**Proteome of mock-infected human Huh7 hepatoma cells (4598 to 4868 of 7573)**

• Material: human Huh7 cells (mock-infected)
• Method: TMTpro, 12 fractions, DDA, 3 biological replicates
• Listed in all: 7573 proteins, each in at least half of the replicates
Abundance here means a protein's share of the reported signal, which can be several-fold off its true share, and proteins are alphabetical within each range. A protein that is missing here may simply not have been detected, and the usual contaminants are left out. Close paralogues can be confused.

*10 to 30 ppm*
• AAMDC – Mth938 domain-containing protein [Q9H7C9]
• ADCY9 – Adenylate cyclase type 9 [O60503]
• AFG2B – ATPase family gene 2 protein homolog B [Q9BVQ7]
• ANGPTL3 – Angiopoietin-related protein 3 [Q9Y5C1]
• ARHGAP12 – Rho GTPase-activating protein 12 [Q8IWW6]
• BLTP2 – Bridge-like lipid transfer protein family member 2 [Q14667]
• BRCA2 – Breast cancer type 2 susceptibility protein [P51587]
• BRMS1L – Breast cancer metastasis-suppressor 1-like protein [Q5PSV4]
• BRPF1 – Peregrin [P55201]
• BRPF3 – Bromodomain and PHD finger-containing protein 3 [Q9ULD4]
• C2 – Complement C2 [P06681]
• CAAP1 – Caspase activity and apoptosis inhibitor 1 [Q9H8G2]
• CAMSAP2 – Calmodulin-regulated spectrin-associated protein 2 [Q08AD1]
• CASP2 – Caspase-2 [P42575]
• CBX4 – E3 SUMO-protein ligase CBX4 [O00257]
• CC2D1B – Coiled-coil and C2 domain-containing protein 1B [Q5T0F9]
• CCDC25 – Coiled-coil domain-containing protein 25 [Q86WR0]
• CDC7 – Cell division cycle 7-related protein kinase [O00311]
• CENPI – Centromere protein I [Q92674]
• CEP85 – Centrosomal protein of 85 kDa [Q6P2H3]
• CHRAC1 – Chromatin accessibility complex protein 1 [Q9NRG0]
• CIAO2B – Cytosolic iron-sulfur assembly component 2B [Q9Y3D0]
• DIS3L – DIS3-like exonuclease 1 [Q8TF46]
• DOHH – Deoxyhypusine hydroxylase [Q9BU89]
• DTNA – Dystrobrevin alpha [Q9Y4J8]
• DVL2 – Segment polarity protein dishevelled homolog DVL-2 [O14641]
• DYNC2H1 – Cytoplasmic dynein 2 heavy chain 1 [Q8NCM8]
• EEPD1 – Endonuclease/exonuclease/phosphatase family domain-containing protein 1 [Q7L9B9]
• EYA3 – Protein phosphatase EYA3 [Q99504]
• FAM20B – Glycosaminoglycan xylosylkinase [O75063]
• FBXL12 – F-box/LRR-repeat protein 12 [Q9NXK8]
• FCGRT – IgG receptor FcRn large subunit p51 [P55899]
• FOXRED2 – FAD-dependent oxidoreductase domain-containing protein 2 [Q8IWF2]
• FUCA1 – Tissue alpha-L-fucosidase [P04066]
• GCFC2 – Intron Large complex component GCFC2 [P16383]
• GOLGA8A – Golgin subfamily A member 8A [A7E2F4]
• GOLT1B – Vesicle transport protein GOT1B [Q9Y3E0]
• GPATCH11 – G patch domain-containing protein 11 [Q8N954]
• GPR107 – Protein GPR107 [Q5VW38]
• GPRASP2 – G-protein coupled receptor-associated sorting protein 2 [Q96D09]
• GSTZ1 – Maleylacetoacetate isomerase [O43708]
• HMGCS2 – Hydroxymethylglutaryl-CoA synthase, mitochondrial [P54868]
• HMGN5 – High mobility group nucleosome-binding domain-containing protein 5 [P82970]
• HOMER1 – Homer protein homolog 1 [Q86YM7]
• HYPK – Huntingtin-interacting protein K [Q9NX55]
• IVNS1ABP – Influenza virus NS1A-binding protein [Q9Y6Y0]
• JAG1 – Protein jagged-1 [P78504]
• KANSL3 – KAT8 regulatory NSL complex subunit 3 [Q9P2N6]
• KIAA1143 – Uncharacterized protein KIAA1143 [Q96AT1]
• LETMD1 – LETM1 domain-containing protein 1 [Q6P1Q0]
• LONP2 – Lon protease homolog 2, peroxisomal [Q86WA8]
• MASP1 – Mannan-binding lectin serine protease 1 [P48740]
• MCC – Colorectal mutant cancer protein [P23508]
• MED20 – Mediator of RNA polymerase II transcription subunit 20 [Q9H944]
• MED27 – Mediator of RNA polymerase II transcription subunit 27 [Q6P2C8]
• METTL13 – eEF1A lysine and N-terminal methyltransferase [Q8N6R0]
• MOCS1 – Molybdenum cofactor biosynthesis protein 1 [Q9NZB8]
• MPP7 – MAGUK p55 subfamily member 7 [Q5T2T1]
• NAA16 – N-alpha-acetyltransferase 16, NatA auxiliary subunit [Q6N069]
• NCS1 – Neuronal calcium sensor 1 [P62166]
• NDST1 – Bifunctional heparan sulfate N-deacetylase/N-sulfotransferase 1 [P52848]
• NF2 – Merlin [P35240]
• NQO2 – Ribosyldihydronicotinamide dehydrogenase [quinone] [P16083]
• NR2F6 – Nuclear receptor subfamily 2 group F member 6 [P10588]
• NUDT4 – Diphosphoinositol polyphosphate phosphohydrolase 2 [Q9NZJ9]
• OBI1 – ORC ubiquitin ligase 1 [Q5W0B1]
• OTULINL – Inactive ubiquitin thioesterase OTULINL [Q9NUU6]
• PDE4DIP – Myomegalin [Q5VU43]
• PEX1 – Peroxisomal ATPase PEX1 [O43933]
• PFDN6 – Prefoldin subunit 6 [O15212]
• PHRF1 – PHD and RING finger domain-containing protein 1 [Q9P1Y6]
• PIK3R2 – Phosphatidylinositol 3-kinase regulatory subunit beta [O00459]
• PODXL – Podocalyxin [O00592]
• POM121C – Nuclear envelope pore membrane protein POM 121C [A8CG34]
• PON3 – Serum paraoxonase/lactonase 3 [Q15166]
• PPP1CB – Serine/threonine-protein phosphatase PP1-beta catalytic subunit [P62140]
• PPP1R2 – Protein phosphatase inhibitor 2 [P41236]
• PPP2R5E – Serine/threonine-protein phosphatase 2A 56 kDa regulatory subunit epsilon isoform [Q16537]
• PROM1 – Prominin-1 [O43490]
• PTPMT1 – Phosphatidylglycerophosphatase and protein-tyrosine phosphatase 1 [Q8WUK0]
• RAB33B – Ras-related protein Rab-33B [Q9H082]
• RALBP1 – RalA-binding protein 1 [Q15311]
• RANBP6 – Ran-binding protein 6 [O60518]
• RASAL2 – Ras GTPase-activating protein nGAP [Q9UJF2]
• RBSN – Rabenosyn-5 [Q9H1K0]
• RFX1 – MHC class II regulatory factor RFX1 [P22670]
• RIOK2 – Serine/threonine-protein kinase RIO2 [Q9BVS4]
• RMND5A – E3 ubiquitin-protein transferase RMND5A [Q9H871]
• RPL36AL – Ribosomal protein eL42-like [Q969Q0]
• S100A8 – Protein S100-A8 [P05109]
• SENP1 – Sentrin-specific protease 1 [Q9P0U3]
• SFR1 – Swi5-dependent recombination DNA repair protein 1 homolog [Q86XK3]
• SHPK – Sedoheptulokinase [Q9UHJ6]
• SLC25A14 – Brain mitochondrial carrier protein 1 [O95258]
• SRGAP2 – SLIT-ROBO Rho GTPase-activating protein 2 [O75044]
• SRXN1 – Sulfiredoxin-1 [Q9BYN0]
• STARD7 – StAR-related lipid transfer protein 7, mitochondrial [Q9NQZ5]
• SYNE1 – Nesprin-1 [Q8NF91]
• TEX30 – Testis-expressed protein 30 [Q5JUR7]
• TIGAR – Fructose-2,6-bisphosphatase TIGAR [Q9NQ88]
• TIMM22 – Mitochondrial import inner membrane translocase subunit Tim22 [Q9Y584]
• TMBIM1 – Protein lifeguard 3 [Q969X1]
• TMEM41B – Transmembrane protein 41B [Q5BJD5]
• TMEM9 – Proton-transporting V-type ATPase complex assembly regulator TMEM9 [Q9P0T7]
• TRIM26 – Tripartite motif-containing protein 26 [Q12899]
• TRMT2A – tRNA (uracil-5-)-methyltransferase homolog A [Q8IZ69]
• TUBGCP4 – Gamma-tubulin complex component 4 [Q9UGJ1]
• USF1 – Upstream stimulatory factor 1 [P22415]
• VEZF1 – Vascular endothelial zinc finger 1 [Q14119]
• VPS26B – Vacuolar protein sorting-associated protein 26B [Q4G0F5]
• WDR4 – tRNA (guanine-N(7)-)-methyltransferase non-catalytic subunit WDR4 [P57081]
• ZBTB11 – Zinc finger and BTB domain-containing protein 11 [O95625]
• ZFP36L2 – mRNA decay activator protein ZFP36L2 [P47974]
• ZMYND11 – Zinc finger MYND domain-containing protein 11 [Q15326]
• ZNF143 – Zinc finger protein 143 [P52747]
• ZNF217 – Zinc finger protein 217 [O75362]
• ZNF800 – Zinc finger protein 800 [Q2TB10]

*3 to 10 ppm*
• ACBD6 – Acyl-CoA-binding domain-containing protein 6 [Q9BR61]
• ACP6 – Lysophosphatidic acid phosphatase type 6 [Q9NPH0]
• ACVR1B – Activin receptor type-1B [P36896]
• ADGRE5 – Adhesion G protein-coupled receptor E5 [P48960]
• AIF1L – Allograft inflammatory factor 1-like [Q9BQI0]
• AMACR – Alpha-methylacyl-CoA racemase [Q9UHK6]
• AP5Z1 – AP-5 complex subunit zeta-1 [O43299]
• ASDURF – ASNSD1 upstream open reading frame protein [L0R819]
• ASF1A – Histone chaperone ASF1A [Q9Y294]
• ATG5 – Autophagy protein 5 [Q9H1Y0]
• BCAS3 – BCAS3 microtubule associated cell migration factor [Q9H6U6]
• BCL10 – B-cell lymphoma/leukemia 10 [O95999]
• C15orf39 – Uncharacterized protein C15orf39 [Q6ZRI6]
• C19orf53 – Leydig cell tumor 10 kDa protein homolog [Q9UNZ5]
• CASP7 – Caspase-7 [P55210]
• CBR4 – 3-oxoacyl-[acyl-carrier-protein] reductase [Q8N4T8]
• CDS2 – Phosphatidate cytidylyltransferase 2 [O95674]
• CENPU – Centromere protein U [Q71F23]
• CGNL1 – Cingulin-like protein 1 [Q0VF96]
• CHML – Rab proteins geranylgeranyltransferase component A 2 [P26374]
• CIB1 – Calcium and integrin-binding protein 1 [Q99828]
• CLCN3 – H(+)/Cl(-) exchange transporter 3 [P51790]
• COMMD9 – COMM domain-containing protein 9 [Q9P000]
• COX7C – Cytochrome c oxidase subunit 7C, mitochondrial [P15954]
• CTDNEP1 – CTD nuclear envelope phosphatase 1 [O95476]
• CTNNA2 – Catenin alpha-2 [P26232]
• CTNNAL1 – Alpha-catulin [Q9UBT7]
• DHX35 – Probable ATP-dependent RNA helicase DHX35 [Q9H5Z1]
• DLG3 – Disks large homolog 3 [Q92796]
• DMXL1 – DmX-like protein 1 [Q9Y485]
• DNAJB9 – DnaJ homolog subfamily B member 9 [Q9UBS3]
• DROSHA – Ribonuclease 3 [Q9NRR4]
• DTX3L – E3 ubiquitin-protein ligase DTX3L [Q8TDB6]
• DUSP12 – Dual specificity protein phosphatase 12 [Q9UNI6]
• EDRF1 – Erythroid differentiation-related factor 1 [Q3B7T1]
• ESRP2 – Epithelial splicing regulatory protein 2 [Q9H6T0]
• EXOC6B – Exocyst complex component 6B [Q9Y2D4]
• FOCAD – Focadhesin [Q5VW36]
• FOXJ3 – Forkhead box protein J3 [Q9UPW0]
• GFER – FAD-linked sulfhydryl oxidase ALR [P55789]
• GGT7 – Glutathione hydrolase 7 [Q9UJ14]
• GK2 – Glycerol kinase 2 [Q14410]
• GPALPP1 – GPALPP motifs-containing protein 1 [Q8IXQ4]
• GRAMD1A – Protein Aster-A [Q96CP6]
• GSTCD – Glutathione S-transferase C-terminal domain-containing protein [Q8NEC7]
• HAUS2 – HAUS augmin-like complex subunit 2 [Q9NVX0]
• INTS11 – Integrator complex subunit 11 [Q5TA45]
• KCTD5 – BTB/POZ domain-containing protein KCTD5 [Q9NXV2]
• KDM4A – Lysine-specific demethylase 4A [O75164]
• KIF1A – Kinesin-like protein KIF1A [Q12756]
• KIF3A – Kinesin-like protein KIF3A [Q9Y496]
• KTI12 – Protein KTI12 homolog [Q96EK9]
• LGR4 – Leucine-rich repeat-containing G-protein coupled receptor 4 [Q9BXB1]
• LIMD2 – LIM domain-containing protein 2 [Q9BT23]
• LRRC8E – Volume-regulated anion channel subunit LRRC8E [Q6NSJ5]
• MANBA – Beta-mannosidase [O00462]
• MAP7D3 – MAP7 domain-containing protein 3 [Q8IWC1]
• MAPKAPK5 – MAP kinase-activated protein kinase 5 [Q8IW41]
• MEMO1 – Protein MEMO1 [Q9Y316]
• METTL16 – RNA N(6)-adenosine-methyltransferase METTL16 [Q86W50]
• MICU2 – Calcium uptake protein 2, mitochondrial [Q8IYU8]
• MIF4GD – MIF4G domain-containing protein [A9UHW6]
• MLYCD – Malonyl-CoA decarboxylase, mitochondrial [O95822]
• MRPS14 – Small ribosomal subunit protein uS14m [O60783]
• MRPS21 – Small ribosomal subunit protein bS21m [P82921]
• MTFR1 – Mitochondrial fission regulator 1 [Q15390]
• MTNAP1 – Mitochondrial nucleoid-associated protein 1 [Q9BSJ5]
• N4BP1 – NEDD4-binding protein 1 [O75113]
• NBEAL1 – Neurobeachin-like protein 1 [Q6ZS30]
• NCAPH2 – Condensin-2 complex subunit H2 [Q6IBW4]
• NFYC – Nuclear transcription factor Y subunit gamma [Q13952]
• NR3C1 – Glucocorticoid receptor [P04150]
• OTUB2 – Ubiquitin thioesterase OTUB2 [Q96DC9]
• P2RX4 – P2X purinoceptor 4 [Q99571]
• PAFAH2 – Platelet-activating factor acetylhydrolase 2, cytoplasmic [Q99487]
• PALM – Paralemmin-1 [O75781]
• PAPOLG – Poly(A) polymerase gamma [Q9BWT3]
• PCTP – Phosphatidylcholine transfer protein [Q9UKL6]
• PEDS1 – Plasmanylethanolamine desaturase 1 [A5PLL7]
• PHKA2 – Phosphorylase b kinase regulatory subunit alpha, liver isoform [P46019]
• PHKB – Phosphorylase b kinase regulatory subunit beta [Q93100]
• PLA2G15 – Lysosomal phospholipase A and acyltransferase [Q8NCC3]
• PMF1 – Polyamine-modulated factor 1 [Q6P1K2]
• PNISR – Arginine/serine-rich protein PNISR [Q8TF01]
• PNKD – Probable thioesterase PNKD [Q8N490]
• PRKCI – Protein kinase C iota type [P41743]
• PROC – Vitamin K-dependent protein C [P04070]
• PTER – N-acetyltaurine hydrolase [Q96BW5]
• PTGR3 – Prostaglandin reductase 3 [Q8N4Q0]
• RAB12 – Ras-related protein Rab-12 [Q6IQ22]
• RAB6C – Ras-related protein Rab-6C [Q9H0N0]
• RABGEF1 – Rab5 GDP/GTP exchange factor [Q9UJ41]
• RALGAPB – Ral GTPase-activating protein subunit beta [Q86X10]
• RAPGEF6 – Rap guanine nucleotide exchange factor 6 [Q8TEU7]
• RNASEH1 – Ribonuclease H1 [O60930]
• RPAP2 – Putative RNA polymerase II subunit B1 CTD phosphatase RPAP2 [Q8IXW5]
• RRAS – Ras-related protein R-Ras [P10301]
• RRM2B – Ribonucleoside-diphosphate reductase subunit M2 B [Q7LG56]
• RRN3 – RNA polymerase I-specific transcription initiation factor RRN3 [Q9NYV6]
• RTN2 – Reticulon-2 [O75298]
• RXRB – Retinoic acid receptor RXR-beta [P28702]
• SDHAF2 – Succinate dehydrogenase assembly factor 2, mitochondrial [Q9NX18]
• SDR39U1 – Epimerase family protein SDR39U1 [Q9NRG7]
• SERPINB9 – Serpin B9 [P50453]
• SGF29 – SAGA-associated factor 29 [Q96ES7]
• SH3GLB2 – Endophilin-B2 [Q9NR46]
• SHPRH – E3 ubiquitin-protein ligase SHPRH [Q149N8]
• SIL1 – Nucleotide exchange factor SIL1 [Q9H173]
• SLC29A3 – Equilibrative nucleoside transporter 3 [Q9BZD2]
• SLC39A1 – Zinc transporter ZIP1 [Q9NY26]
• SLIT2 – Slit homolog 2 protein [O94813]
• SNCA – Alpha-synuclein [P37840]
• SRA1 – Steroid receptor RNA activator 1 [Q9HD15]
• SUMF1 – Formylglycine-generating enzyme [Q8NBK3]
• SUMO4 – Small ubiquitin-related modifier 4 [Q6EEV6]
• TAF7 – Transcription initiation factor TFIID subunit 7 [Q15545]
• TAX1BP3 – Tax1-binding protein 3 [O14907]
• TCEAL4 – Transcription elongation factor A protein-like 4 [Q96EI5]
• TCF7L2 – Transcription factor 7-like 2 [Q9NQB0]
• TDRD7 – Tudor domain-containing protein 7 [Q8NHU6]
• TFR2 – Transferrin receptor protein 2 [Q9UP52]
• THADA – tRNA (32-2'-O)-methyltransferase regulator THADA [Q6YHU6]
• TIMM8B – Mitochondrial import inner membrane translocase subunit Tim8 B [Q9Y5J9]
• TMED8 – Protein TMED8 [Q6PL24]
• TMPPE – Transmembrane protein with metallophosphoesterase domain [Q6ZT21]
• TOM1L2 – TOM1-like protein 2 [Q6ZVM7]
• TOP3B – DNA topoisomerase 3-beta-1 [O95985]
• TRAF2 – TNF receptor-associated factor 2 [Q12933]
• TSC22D2 – TSC22 domain family protein 2 [O75157]
• TTC17 – Tetratricopeptide repeat protein 17 [Q96AE7]
• TTC28 – Tetratricopeptide repeat protein 28 [Q96AY4]
• TTC39C – Tetratricopeptide repeat protein 39C [Q8N584]
• TTC5 – Tetratricopeptide repeat protein 5 [Q8N0Z6]
• TTC9C – Tetratricopeptide repeat protein 9C [Q8N5M4]
• TTF2 – Transcription termination factor 2 [Q9UNY4]
• TUBB8 – Tubulin beta-8 chain [Q3ZCM7]
• TYW3 – tRNA wybutosine-synthesizing protein 3 homolog [Q6IPR3]
• URI1 – Unconventional prefoldin RPB5 interactor 1 [O94763]
• VIPAS39 – Spermatogenesis-defective protein 39 homolog [Q9H9C1]
• VPS28 – Vacuolar protein sorting-associated protein 28 homolog [Q9UK41]
• VRK3 – Serine/threonine-protein kinase VRK3 [Q8IV63]
• WASL – Actin nucleation-promoting factor WASL [O00401]
• WBP4 – WW domain-binding protein 4 [O75554]
• WDR41 – WD repeat-containing protein 41 [Q9HAD4]
• WDR45 – WD repeat domain phosphoinositide-interacting protein 4 [Q9Y484]
• WRN – Bifunctional 3'-5' exonuclease/ATP-dependent helicase WRN [Q14191]
• WWOX – WW domain-containing oxidoreductase [Q9NZC7]
• XIAP – E3 ubiquitin-protein ligase XIAP [P98170]
• YOD1 – Ubiquitin thioesterase OTU1 [Q5VVQ6]
• ZFAND6 – AN1-type zinc finger protein 6 [Q6FIF0]
• ZKSCAN8 – Zinc finger protein with KRAB and SCAN domains 8 [Q15776]
• ZNF428 – Zinc finger protein 428 [Q96B54]
• ZNF574 – Zinc finger protein 574 [Q6ZN55]
• ZNF91 – Zinc finger protein 91 [Q05481]